**CELE_Y48G10A.1 (S-formylglutathione hydrolase) in Caenorhabditis elegans**

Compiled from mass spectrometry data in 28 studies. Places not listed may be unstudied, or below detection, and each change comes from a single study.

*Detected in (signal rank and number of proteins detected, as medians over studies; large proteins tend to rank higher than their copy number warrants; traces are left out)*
- embryo — #500 of 1900 (1 study)
- dauer larva — #730 of 3100 (1 study)
- whole body — #1000 of 4700 (7 studies, 480 to 2100)
- whole worm — #560 of 1400 (1 study)
- whole organism — #980 of 3800 (7 studies, 490 to 2100)
- whole animal — #1100 of 4700 (4 studies, 380 to 1300)
- larva — #1000 of 3300 (1 study)
- gonad — #1000 of 2500 (1 study)
- young adult — #1500 of 4900 (3 studies, 490 to 2600)
- adult worm — #1000 of 2100 (1 study)
- L4 larva — #930 of 1700 (1 study)
- intestine — #1300 of 2100 (1 study)

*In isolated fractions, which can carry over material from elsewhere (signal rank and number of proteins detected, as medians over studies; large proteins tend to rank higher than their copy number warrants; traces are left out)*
- whole-animal lysate, soluble fraction — #700 of 4000 (1 study)
- whole-animal lysate, insoluble fraction — #600 of 2700 (1 study)
- whole animal, insoluble fraction — #1200 of 3900 (1 study)

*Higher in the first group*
- day 15 vs day 1 of adulthood, wild type, in whole adult C. elegans worms: 1.8-fold (n=4)

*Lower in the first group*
- L3 larvae (exiting dauer) vs dauer larvae, in whole daf-2(e1370) mutant Caenorhabditis elegans larvae: 1.9-fold (n=3)

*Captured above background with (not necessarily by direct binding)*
- Sip1 pull-down vs pre-immune serum control, at 37 °C, in antiserum co-immunoprecipitations from lysate of mixed-stage Caenorhabditis elegans worms: 5.6-fold (n=3)
- Hsp16.2 pull-down vs pre-immune serum control, at 37 °C, in antiserum co-immunoprecipitations from lysate of mixed-stage Caenorhabditis elegans worms: 7-fold (n=3)